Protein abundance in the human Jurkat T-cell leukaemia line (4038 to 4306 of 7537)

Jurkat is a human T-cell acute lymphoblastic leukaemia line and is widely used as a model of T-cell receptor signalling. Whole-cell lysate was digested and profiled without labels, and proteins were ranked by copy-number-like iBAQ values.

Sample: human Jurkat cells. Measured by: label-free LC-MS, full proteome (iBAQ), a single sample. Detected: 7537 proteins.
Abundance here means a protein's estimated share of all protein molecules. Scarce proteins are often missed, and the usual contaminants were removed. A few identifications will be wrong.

gene	accession	protein	share (ppm)
UBASH3A	P57075	Ubiquitin-associated and SH3 domain-containing protein A	15
SLC12A2	P55011	Solute carrier family 12 member 2	15
EGLN1	Q9GZT9	Egl nine homolog 1	15
TMX4	Q9H1E5	Thioredoxin-related transmembrane protein 4	15
PPP1R35	Q8TAP8	Protein phosphatase 1 regulatory subunit 35	15
TMPPE	Q6ZT21	Transmembrane protein with metallophosphoesterase domain	15
LMBRD2	Q68DH5	G-protein coupled receptor-associated protein LMBRD2	15
TMEM126A	Q9H061	Transmembrane protein 126A	15
PALD1	Q9ULE6	Paladin	15
R3HDM1	Q15032	R3H domain-containing protein 1	15
LAS1L	Q9Y4W2	Ribosomal biogenesis protein LAS1L	15
NMT2	O60551	Glycylpeptide N-tetradecanoyltransferase 2	15
EEF1AKMT2	Q5JPI9	EEF1A lysine methyltransferase 2	15
BOD1L1	Q8NFC6	Biorientation of chromosomes in cell division protein 1-like 1	15
SIVA1	O15304	Apoptosis regulatory protein Siva	14
RIPK1	Q13546	Receptor-interacting serine/threonine-protein kinase 1	14
TBPL1	P62380	TATA box-binding protein-like 1	14
DHX35	Q9H5Z1	Probable ATP-dependent RNA helicase DHX35	14
BCL2	P10415	Apoptosis regulator Bcl-2	14
SKIC2	Q15477	Superkiller complex protein 2	14
SLC25A40	Q8TBP6	Mitochondrial glutathione transporter SLC25A40	14
MAPKAPK5	Q8IW41	MAP kinase-activated protein kinase 5	14
UBE2T	Q9NPD8	Ubiquitin-conjugating enzyme E2 T	14
CHM	P24386	Rab proteins geranylgeranyltransferase component A 1	14
DDX10	Q13206	Probable ATP-dependent RNA helicase DDX10	14
XIAP	P98170	E3 ubiquitin-protein ligase XIAP	14
ATG101	Q9BSB4	Autophagy-related protein 101	14
CAMK2D	Q13557	Calcium/calmodulin-dependent protein kinase type II subunit delta	14
MTX2	O75431	Metaxin-2	14
TUT4	Q5TAX3	Terminal uridylyltransferase 4	14
ANKRD39	Q53RE8	Ankyrin repeat domain-containing protein 39	14
ULK3	Q6PHR2	Serine/threonine-protein kinase ULK3	14
QPCTL	Q9NXS2	Glutaminyl-peptide cyclotransferase-like protein	14
HS2ST1	Q7LGA3	Heparan sulfate 2-O-sulfotransferase 1	14
STAM2	O75886	Signal transducing adapter molecule 2	14
FRYL	O94915	Protein furry homolog-like	14
ERCC2	P18074	General transcription and DNA repair factor IIH helicase subunit XPD	14
BAX	Q07812	Apoptosis regulator BAX	14
SDF2L1	Q9HCN8	Stromal cell-derived factor 2-like protein 1	14
ARF4	P18085	ADP-ribosylation factor 4	14
DHRS11	Q6UWP2	Dehydrogenase/reductase SDR family member 11	14
GNL3L	Q9NVN8	Guanine nucleotide-binding protein-like 3-like protein	14
DIAPH2	O60879	Protein diaphanous homolog 2	14
PHYHIPL	Q96FC7	Phytanoyl-CoA hydroxylase-interacting protein-like	14
INTS12	Q96CB8	Integrator complex subunit 12	14
AMDHD2	Q9Y303	N-acetylglucosamine-6-phosphate deacetylase	14
WDR7	Q9Y4E6	WD repeat-containing protein 7	14
INTS14	Q96SY0	Integrator complex subunit 14	14
MAPK7	Q13164	Mitogen-activated protein kinase 7	14
HK2	P52789	Hexokinase-2	14
BTN2A1	Q7KYR7	Butyrophilin subfamily 2 member A1	14
GPATCH11	Q8N954	G patch domain-containing protein 11	14
WASHC2A	Q641Q2	WASH complex subunit 2A	14
WDR13	Q9H1Z4	WD repeat-containing protein 13	14
SGPP1	Q9BX95	Sphingosine-1-phosphate phosphatase 1	14
RXRB	P28702	Retinoic acid receptor RXR-beta	14
SCML2	Q9UQR0	Sex comb on midleg-like protein 2	14
PTDSS2	Q9BVG9	Phosphatidylserine synthase 2	14
BAD	Q92934	Bcl2-associated agonist of cell death	14
NSMCE3	Q96MG7	Non-structural maintenance of chromosomes element 3 homolog	14
XPO6	Q96QU8	Exportin-6	14
HAUS6	Q7Z4H7	HAUS augmin-like complex subunit 6	14
FNBP1L	Q5T0N5	Formin-binding protein 1-like	14
ZZEF1	O43149	Zinc finger ZZ-type and EF-hand domain-containing protein 1	14
CGN	Q9P2M7	Cingulin	14
EIF4G3	O43432	Eukaryotic translation initiation factor 4 gamma 3	14
LSG1	Q9H089	Large subunit GTPase 1 homolog	14
CARNMT1	Q8N4J0	Carnosine N-methyltransferase	14
NECTIN1	Q15223	Nectin-1	14
TTI1	O43156	TELO2-interacting protein 1 homolog	14
AMZ2	Q86W34	Archaemetzincin-2	14
PAXIP1	Q6ZW49	PAX-interacting protein 1	14
ARNT	P27540	Aryl hydrocarbon receptor nuclear translocator	14
POLR3A	O14802	DNA-directed RNA polymerase III subunit RPC1	14
TMEM41B	Q5BJD5	Transmembrane protein 41B	14
LIG4	P49917	DNA ligase 4	14
LCLAT1	Q6UWP7	Lysocardiolipin acyltransferase 1	14
NUP188	Q5SRE5	Nucleoporin NUP188	14
LIMS1	P48059	LIM and senescent cell antigen-like-containing domain protein 1	14
PTK2B	Q14289	Protein-tyrosine kinase 2-beta	14
PNKD	Q8N490	Probable thioesterase PNKD	14
DGLUCY	Q7Z3D6	D-glutamate cyclase, mitochondrial	14
YIPF4	Q9BSR8	Protein YIPF4	14
PREPL	Q4J6C6	Prolyl endopeptidase-like	14
ERCC6L	Q2NKX8	DNA excision repair protein ERCC-6-like	14
CLCN3	P51790	H(+)/Cl(-) exchange transporter 3	14
CAPN2	P17655	Calpain-2 catalytic subunit	14
ZWILCH	Q9H900	Protein zwilch homolog	14
TP53BP1	Q12888	TP53-binding protein 1	14
NDUFV1	P49821	NADH dehydrogenase [ubiquinone] flavoprotein 1, mitochondrial	14
RHOB	P62745	Rho-related GTP-binding protein RhoB	14
ZDHHC13	Q8IUH4	Palmitoyltransferase ZDHHC13	14
INTS3	Q68E01	Integrator complex subunit 3	14
SDF2	Q99470	Stromal cell-derived factor 2	14
PASK	Q96RG2	PAS domain-containing serine/threonine-protein kinase	14
SLC44A2	Q8IWA5	Choline transporter-like protein 2	14
LANCL2	Q9NS86	LanC-like protein 2	14
TGOLN2	O43493	Trans-Golgi network integral membrane protein 2	14
TARBP1	Q13395	tRNA (guanosine(18)-2'-O)-methyltransferase TARBP1	14
KLC2	Q9H0B6	Kinesin light chain 2	14
RABGEF1	Q9UJ41	Rab5 GDP/GTP exchange factor	14
COQ8B	Q96D53	Atypical kinase COQ8B, mitochondrial	14
SPTBN2	O15020	Spectrin beta chain, non-erythrocytic 2	14
ATP11B	Q9Y2G3	Phospholipid-transporting ATPase IF	14
ARMCX3	Q9UH62	Armadillo repeat-containing X-linked protein 3	14
VMP1	Q96GC9	Vacuole membrane protein 1	14
SELL	P14151	L-selectin	14
LYSMD1	Q96S90	LysM and putative peptidoglycan-binding domain-containing protein 1	14
CTSA	P10619	Lysosomal protective protein	14
DMAC2L	Q99766	ATP synthase subunit s, mitochondrial	14
THAP12	O43422	52 kDa repressor of the inhibitor of the protein kinase	14
MAP2K3	P46734	Dual specificity mitogen-activated protein kinase kinase 3	14
SIRT2	Q8IXJ6	NAD-dependent protein deacetylase sirtuin-2	14
PARD3	Q8TEW0	Partitioning defective 3 homolog	14
RPS6KA5	O75582	Ribosomal protein S6 kinase alpha-5	14
USP48	Q86UV5	Ubiquitin carboxyl-terminal hydrolase 48	14
SNX18	Q96RF0	Sorting nexin-18	14
IVNS1ABP	Q9Y6Y0	Influenza virus NS1A-binding protein	14
QSOX2	Q6ZRP7	Sulfhydryl oxidase 2	14
POTEE	Q6S8J3	POTE ankyrin domain family member E	14
PTPRM	P28827	Receptor-type tyrosine-protein phosphatase mu	14
TENT4B	Q8NDF8	Terminal nucleotidyltransferase 4B	14
GOLGA4	Q13439	Golgin subfamily A member 4	14
WIPF1	O43516	WAS/WASL-interacting protein family member 1	14
INTS5	Q6P9B9	Integrator complex subunit 5	14
METTL2B	Q6P1Q9	tRNA N(3)-cytidine methyltransferase METTL2B	14
CDS2	O95674	Phosphatidate cytidylyltransferase 2	13
SNIP1	Q8TAD8	Smad nuclear-interacting protein 1	13
RBP1	P09455	Retinol-binding protein 1	13
FXR2	P51116	RNA-binding protein FXR2	13
UBL7	Q96S82	Ubiquitin-like protein 7	13
CROCC	Q5TZA2	Rootletin	13
NUDT9	Q9BW91	ADP-ribose pyrophosphatase, mitochondrial	13
MRPS10	P82664	Small ribosomal subunit protein uS10m	13
SEH1L	Q96EE3	Nucleoporin SEH1	13
NCEH1	Q6PIU2	Neutral cholesterol ester hydrolase 1	13
ZNRF1	Q8ND25	E3 ubiquitin-protein ligase ZNRF1	13
DDX49	Q9Y6V7	Probable ATP-dependent RNA helicase DDX49	13
TYW5	A2RUC4	tRNA wybutosine-synthesizing protein 5	13
BUD13	Q9BRD0	BUD13 homolog	13
NSMCE1	Q8WV22	Non-structural maintenance of chromosomes element 1 homolog	13
STMN3	Q9NZ72	Stathmin-3	13
DPH5	Q9H2P9	Diphthine methyl ester synthase	13
CASC3	O15234	Protein CASC3	13
MRPL44	Q9H9J2	Large ribosomal subunit protein mL44	13
ZNHIT2	Q9UHR6	Zinc finger HIT domain-containing protein 2	13
TMOD2	Q9NZR1	Tropomodulin-2	13
FKBP11	Q9NYL4	Peptidyl-prolyl cis-trans isomerase FKBP11	13
GNB1L	Q9BYB4	Guanine nucleotide-binding protein subunit beta-like protein 1	13
WDR89	Q96FK6	WD repeat-containing protein 89	13
RHOF	Q9HBH0	Rho-related GTP-binding protein RhoF	13
RAB4A	P20338	Ras-related protein Rab-4A	13
MCAT	Q8IVS2	Malonyl-CoA-acyl carrier protein transacylase, mitochondrial	13
ROMO1	P60602	Reactive oxygen species modulator 1	13
NEPRO	Q6NW34	Nucleolus and neural progenitor protein	13
RFWD3	Q6PCD5	E3 ubiquitin-protein ligase RFWD3	13
ZBED1	O96006	E3 SUMO-protein ligase ZBED1	13
ANKHD1	Q8IWZ3	Ankyrin repeat and KH domain-containing protein 1	13
TUBE1	Q9UJT0	Tubulin epsilon chain	13
STOM	P27105	Stomatin	13
YME1L1	Q96TA2	ATP-dependent zinc metalloprotease YME1L1	13
NFATC3	Q12968	Nuclear factor of activated T-cells, cytoplasmic 3	13
MYLK	Q15746	Myosin light chain kinase, smooth muscle	13
TMEM11	P17152	Transmembrane protein 11, mitochondrial	13
TAF6L	Q9Y6J9	TAF6-like RNA polymerase II p300/CBP-associated factor-associated factor 65 kDa subunit 6L	13
RPUSD3	Q6P087	Mitochondrial mRNA pseudouridine synthase RPUSD3	13
LMF2	Q9BU23	Lipase maturation factor 2	13
TSEN15	Q8WW01	tRNA-splicing endonuclease subunit Sen15	13
MAP4K5	Q9Y4K4	Mitogen-activated protein kinase kinase kinase kinase 5	13
ATP2C1	P98194	Calcium-transporting ATPase type 2C member 1	13
PLD3	Q8IV08	5'-3' exonuclease PLD3	13
SDC2	P34741	Syndecan-2	13
CDC16	Q13042	Cell division cycle protein 16 homolog	13
SPRYD4	Q8WW59	SPRY domain-containing protein 4	13
MKRN1	Q9UHC7	E3 ubiquitin-protein ligase makorin-1	13
DNAJB12	Q9NXW2	DnaJ homolog subfamily B member 12	13
FPGS	Q05932	Folylpolyglutamate synthase, mitochondrial	13
SLAIN1	Q8ND83	SLAIN motif-containing protein 1	13
EIF2AK4	Q9P2K8	eIF-2-alpha kinase GCN2	13
GSDME	O60443	Gasdermin-E	13
ZC3H8	Q8N5P1	Zinc finger CCCH domain-containing protein 8	13
JUND	P17535	Transcription factor JunD	13
TIMM29	Q9BSF4	Mitochondrial import inner membrane translocase subunit Tim29	13
SLC25A19	Q9HC21	Mitochondrial thiamine pyrophosphate carrier	13
HIRA	P54198	Protein HIRA	13
NDUFAB1	O14561	Acyl carrier protein, mitochondrial	13
DPAGT1	Q9H3H5	UDP-N-acetylglucosamine--dolichyl-phosphate N-acetylglucosaminephosphotransferase	13
CD226	Q15762	CD226 antigen	13
CASTOR2	A6NHX0	Cytosolic arginine sensor for mTORC1 subunit 2	13
BPGM	P07738	Bisphosphoglycerate mutase	13
BCAS3	Q9H6U6	BCAS3 microtubule associated cell migration factor	13
GATD1	Q8NB37	Glutamine amidotransferase-like class 1 domain-containing protein 1	13
PPP3CB	P16298	Serine/threonine-protein phosphatase 2B catalytic subunit beta isoform	13
CIB1	Q99828	Calcium and integrin-binding protein 1	13
KIF22	Q14807	Kinesin-like protein KIF22	13
TOMM5	Q8N4H5	Mitochondrial import receptor subunit TOM5 homolog	13
TFB1M	Q8WVM0	Dimethyladenosine transferase 1, mitochondrial	13
KDM4B	O94953	Lysine-specific demethylase 4B	13
WDR55	Q9H6Y2	WD repeat-containing protein 55	13
RNF14	Q9UBS8	E3 ubiquitin-protein ligase RNF14	13
KIF13B	Q9NQT8	Kinesin-like protein KIF13B	13
PIK3CA	P42336	Phosphatidylinositol 4,5-bisphosphate 3-kinase catalytic subunit alpha isoform	13
DERL2	Q9GZP9	Derlin-2	13
NAF1	Q96HR8	H/ACA ribonucleoprotein complex non-core subunit NAF1	13
UBAC1	Q9BSL1	Ubiquitin-associated domain-containing protein 1	13
CNNM3	Q8NE01	Metal transporter CNNM3	13
UTP15	Q8TED0	U3 small nucleolar RNA-associated protein 15 homolog	13
TM7SF3	Q9NS93	Transmembrane 7 superfamily member 3	13
ARL15	Q9NXU5	ADP-ribosylation factor-like protein 15	13
ARAP1	Q96P48	Arf-GAP with Rho-GAP domain, ANK repeat and PH domain-containing protein 1	13
SMG7	Q92540	Nonsense-mediated mRNA decay factor SMG7	13
RAP1GAP	P47736	Rap1 GTPase-activating protein 1	13
FPGT	O14772	Fucose-1-phosphate guanylyltransferase	13
CLIP4	Q8N3C7	CAP-Gly domain-containing linker protein 4	13
CACUL1	Q86Y37	CDK2-associated and cullin domain-containing protein 1	13
NFX1	Q12986	Transcriptional repressor NF-X1	13
BOP1	Q14137	Ribosome biogenesis protein BOP1	13
MPRIP	Q6WCQ1	Myosin phosphatase Rho-interacting protein	13
NHERF2	Q15599	Na(+)/H(+) exchange regulatory cofactor NHE-RF2	13
PACC1	Q9H813	Proton-activated chloride channel	13
SKAP1	Q86WV1	Src kinase-associated phosphoprotein 1	13
C1orf50	Q9BV19	Uncharacterized protein C1orf50	13
MRPS14	O60783	Small ribosomal subunit protein uS14m	13
GOPC	Q9HD26	Golgi-associated PDZ and coiled-coil motif-containing protein	13
MTIF2	P46199	Translation initiation factor IF-2, mitochondrial	13
BAG3	O95817	BAG family molecular chaperone regulator 3	13
GNG12	Q9UBI6	Guanine nucleotide-binding protein G(I)/G(S)/G(O) subunit gamma-12	13
CCDC137	Q6PK04	Coiled-coil domain-containing protein 137	13
NUBP2	Q9Y5Y2	Cytosolic Fe-S cluster assembly factor NUBP2	13
CBLL1	Q75N03	E3 ubiquitin-protein ligase Hakai	13
SLC35E1	Q96K37	Solute carrier family 35 member E1	13
PLOD1	Q02809	Procollagen-lysine,2-oxoglutarate 5-dioxygenase 1	13
SIX6/SIX3	O95475	Homeobox protein SIX6	13
CTNND1	O60716	Catenin delta-1	13
GPA33	Q99795	Cell surface A33 antigen	13
NDUFS7	O75251	NADH dehydrogenase [ubiquinone] iron-sulfur protein 7, mitochondrial	13
TBC1D1	Q86TI0	TBC1 domain family member 1	13
NTHL1	P78549	Endonuclease III-like protein 1	12
ZNF217	O75362	Zinc finger protein 217	12
DDX31	Q9H8H2	ATP-dependent DNA helicase DDX31	12
PANK3	Q9H999	Pantothenate kinase 3	12
MCRS1	Q96EZ8	Microspherule protein 1	12
TUBA4A	P68366	Tubulin alpha-4A chain	12
SNX4	O95219	Sorting nexin-4	12
FBXO21	O94952	F-box only protein 21	12
UBR2	Q8IWV8	E3 ubiquitin-protein ligase UBR2	12
KANSL2	Q9H9L4	KAT8 regulatory NSL complex subunit 2	12
UBA7	P41226	Ubiquitin-like modifier-activating enzyme 7	12
SMARCAL1	Q9NZC9	SWI/SNF-related matrix-associated actin-dependent regulator of chromatin subfamily A-like protein 1	12
TUBB6	Q9BUF5	Tubulin beta-6 chain	12
CENPS	Q8N2Z9	Centromere protein S	12
SF3B4	Q15427	Splicing factor 3B subunit 4	12
TACC1	O75410	Transforming acidic coiled-coil-containing protein 1	12
MSL1	Q68DK7	Male-specific lethal 1 homolog	12
SMIM12	Q96EX1	Small integral membrane protein 12	12
PTAR1	Q7Z6K3	Protein prenyltransferase alpha subunit repeat-containing protein 1	12
MIDEAS	Q6PJG2	Mitotic deacetylase-associated SANT domain protein	12
TIMM22	Q9Y584	Mitochondrial import inner membrane translocase subunit Tim22	12
MASTL	Q96GX5	Serine/threonine-protein kinase greatwall	12
LMO4	P61968	LIM domain transcription factor LMO4	12
PIAS4	Q8N2W9	E3 SUMO-protein ligase PIAS4	12
TBC1D23	Q9NUY8	TBC1 domain family member 23	12
OVCA2	Q8WZ82	Esterase OVCA2	12
ACTR8	Q9H981	Actin-related protein 8	12
HID1	Q8IV36	Protein HID1	12
TARBP2	Q15633	RISC-loading complex subunit TARBP2	12
ARHGAP19	Q14CB8	Rho GTPase-activating protein 19	12
SLC7A6OS	Q96CW6	Probable RNA polymerase II nuclear localization protein SLC7A6OS	12
MIPEP	Q99797	Mitochondrial intermediate peptidase	12